**CBFA2T3 – Protein CBFA2T3, Homo sapiens [O75081]**

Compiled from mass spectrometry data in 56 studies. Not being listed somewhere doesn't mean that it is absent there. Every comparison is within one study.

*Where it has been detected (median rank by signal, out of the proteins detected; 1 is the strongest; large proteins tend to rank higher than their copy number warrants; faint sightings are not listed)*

SET-2 cells [no. 1900 of 5900 (1 study)]
UT-7 cells [no. 1900 of 5900 (1 study)]
KBM-7 cells [no. 2200 of 7500 (1 study)]
K562 cells [no. 2800 of 6200 (17 studies, middle half 2400 to 3400)]
MOLM-13 cells [no. 2200 of 3800 (1 study)]
MEG-01 cells [no. 3100 of 7400 (1 study)]
liver [no. 2800 of 5900 (2 studies, 2700 to 2900)]
hematopoietic stem cells [no. 2200 of 3500 (1 study)]
KG-1 cells [no. 2900 of 6000 (1 study)]
HEL cells [no. 2900 of 5500 (1 study)]
acute myeloid leukemia cells [no. 2600 of 4300 (1 study)]
Merkel cell carcinoma xenograft tumor (Homo sapiens with Mus musculus) [no. 4400 of 11000 (1 study)]
Jurkat cells [no. 3900 of 8000 (2 studies, 2900 to 4900)]
KG-1a cells [no. 3500 of 6000 (1 study)]
NB4 cells [no. 3600 of 6000 (1 study)]
CD34+ hematopoietic stem/progenitor cells [no. 3900 of 7000 (1 study)]
NALM-6 cells [no. 4600 of 8100 (1 study)]
HEL92.1.7 cells [no. 3900 of 5800 (1 study)]
Kasumi-1 cells [no. 4000 of 5900 (1 study)]
SKM-1 cells [no. 4100 of 6000 (1 study)]
MV4-11 cells [no. 4700 of 7400 (1 study)]
H460 cells [no. 4500 of 6500 (1 study)]
mobilized peripheral blood CD34+ cells [no. 5100 of 8300 (1 study)]
MM.1S cells [no. 5100 of 8300 (1 study)]
leukemic stem/progenitor cells [no. 5000 of 7800 (1 study)]
NCI-H929 cells [no. 5700 of 8500 (1 study)]

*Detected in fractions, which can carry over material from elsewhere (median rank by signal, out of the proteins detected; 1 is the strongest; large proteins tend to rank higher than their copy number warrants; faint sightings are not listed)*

K562 cells, NP-40-soluble fraction [no. 1600 of 5400 (1 study)]

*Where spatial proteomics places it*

nucleus [NCI-H727 cells]

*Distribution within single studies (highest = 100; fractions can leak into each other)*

haematopoietic and lymphoid cancer cell lines 100, biliary tract cancer cell lines 28, bone cancer cell lines 23, soft tissue cancer cell lines 22, down to pleura cancer cell lines 11
SET-2 cells 100, UT-7 cells 93, KG-1 cells 44, KG-1a cells 29, down to OCI-AML3 cells 4
PEER cells 100, Kasumi-10 cells 78, COG-LL-394h cells 71, REH cells 57, down to DND-41 cells 8
MOLM-16 cells 100, K562 cells 60, NOMO-1 cells 2

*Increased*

EBV infection (2 days) vs uninfected, in primary B cells isolated from human peripheral blood and cultured: 1.5x (n=3)
EBV infection (4 days) vs uninfected, in primary B cells isolated from human peripheral blood and cultured: 1.5x (n=3)
EBV infection (7 days) vs uninfected, in primary B cells isolated from human peripheral blood and cultured: 1.7x (n=3)
day 7 of neuronal differentiation vs undifferentiated iPSCs, in human KOLF2.1J iPSCs differentiated into neurons in culture: 14x (n=5)
DOT1L inhibitor plus EZH2 inhibitor vs DMSO, in human OCI-Ly8 diffuse large B cell lymphoma cells: 2x (n=4)
day 3 vs day 0 of neuronal induction, 3D culture, in human ReNcell neural stem cells differentiated into neurons: 2.6x (n=2)
day 8 vs day 0 of neuronal induction, 3D culture, in human ReNcell neural stem cells differentiated into neurons: 3.1x (n=2)
day 18 vs day 0 of neuronal induction, 3D culture, in human ReNcell neural stem cells differentiated into neurons: 3.6x (n=2)

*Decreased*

day 11 vs day 7 of culture, in human hematopoietic stem cells cultured ex vivo: quantified only in Day 7 (n=4)
venetoclax-azacitidine resistant subline vs parental, in human HL-60 acute myeloid leukemia cells: 1.5x (n=4)
CTL019 CAR-T cells (3 days) vs no CAR-T cells, non-targeting control, in human JeKo-1 mantle cell lymphoma cells with CRISPR activation: 1.9x (n=3)
PMA vs untreated, in SNORD127-inactivated cells, in human K562 cells with SNORD127 gene inactivated: 1.6x (n=3)
PMA vs untreated, in SNORD91A-inactivated cells, in human K562 cells with SNORD91A gene inactivated: 1.9x (n=4)
heat shock (0 h recovery) vs mock shock, in NP-40-soluble proteins of human K562 cells: 1.8x (n=3)
heat shock (1 h recovery) vs mock shock, in NP-40-soluble proteins of human K562 cells: 1.8x (n=3)
heat shock (2 h recovery) vs mock shock, in NP-40-soluble proteins of human K562 cells: 1.5x (n=3)
heat shock (3 h recovery) vs mock shock, in NP-40-soluble proteins of human K562 cells: 1.4x (n=3)
imatinib vs untreated in K562, in human K562 chronic myeloid leukemia cells and their imatinib-resistant derivative ImR: 1.5x (n=4)
10-fold excess cysteine vs complete medium (24 h), in human K562 cells: 1.9x (n=4)
triciribine (24 h) vs DMSO (24 h), in human KASUMI-2 acute lymphoblastic leukemia cells: 1.5x (n=4)
STARD7 shRNA knockdown vs control shRNA, in human MCF7 breast cancer cells: quantified only in control (n=3)
long-term estrogen deprivation vs parental regular medium, in human MCF7 breast cancer cells: 2.8x (n=3)
YKL-06-102 (24 h) vs DMSO, in human MM.1S multiple myeloma cells: 1.3x (n=2)
ZNF217 knockout vs wild type, in human RC-K8 lymphoma cell clones: 3.2x (n=4)
40 nM bis-HTE-dd-cGAMP for 18 h vs untreated, in human THP-1 monocytic cells: 1.6x (n=4)

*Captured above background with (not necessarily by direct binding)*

GFP-LSD1 pull-down vs control pull-down, in anti-GFP pull-downs from nuclear extracts of human K562 cells: 8.8x (n=3)
AS25 monobody pull-down vs HA4 Y87A control monobody pull-down, in streptavidin pull-downs with biotinylated monobodies from human K562 cell lysate: quantified only in AS25 (n=3)
wild-type consensus motif bait vs mutated consensus motif bait, in DNA-bait pull-downs from extracts of human acute leukemia cells: 3.8x (n=4)
CXXC1 pull-down vs IgG control, in anti-IgG, anti-CXXC1 and anti-SETD1 immunoprecipitations from human multiple myeloma cells: quantified only in CXXC1 IP (n=4)
RUNX1 ChIP-SICAP vs IgG control, in anti-RUNX1 ChIP-SICAP pull-downs from human MUTZ-3 leukemia cells vs anti-IgG ChIP-SICAP pull-downs from human MUTZ-3 leukemia cells: quantified only in RUNX1 bait (n=2)
EVI1 IP vs IgG IP, in 4x PLASS control cells, in anti-EVI1 immunoprecipitates from nuclear lysates of human MUTZ3 cells vs IgG control immunoprecipitates from nuclear lysates of human MUTZ3 cells: quantified only in EVI1 IP PLASS (n=3)
EVI1 IP vs IgG IP, in 4x PLDLS cells, in anti-EVI1 immunoprecipitates from nuclear lysates of human MUTZ3 cells vs IgG control immunoprecipitates from nuclear lysates of human MUTZ3 cells: quantified only in EVI1 IP PLDLS (n=3)
C/EBPα p30-BirA vs BirA alone, in neutravidin pull-downs of biotinylated proteins from human NB4 cells expressing BirA ligase: quantified only in p30-BirA (n=4)

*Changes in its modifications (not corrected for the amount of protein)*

S459 phosphorylation (O75081): 30 min anti-IgM stimulation vs unstimulated, both with DMSO solvent, in human BL-2 Burkitt lymphoma cells: 1.6x higher (n=2)
S459 phosphorylation (O75081): 10% serum (10 min) vs untreated, in human BT-474 cells: 3.6x higher (n=4)
S65 phosphorylation (O75081): ZNF217 knockout vs wild type, in human RC-K8 lymphoma cell clones: 3x lower (n=4)